# Saccharomyces cerevisiae Alkaline ceramidase YDC1 (YDC1)

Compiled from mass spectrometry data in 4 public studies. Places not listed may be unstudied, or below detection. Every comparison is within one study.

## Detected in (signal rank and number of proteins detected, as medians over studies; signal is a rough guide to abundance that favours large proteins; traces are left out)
cultured cells [#2100 of 3300 (3 studies, 1000 to 3300)]

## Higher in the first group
41°C for 4 h vs 25°C, in wild-type — Saccharomyces cerevisiae BY4741 cells grown in YPD — 2× (n=3)

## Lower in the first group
tif51A-3 eIF5A mutant vs wild-type, both at 25°C — Saccharomyces cerevisiae BY4741 cells grown in YPD — 1.5× (n=3)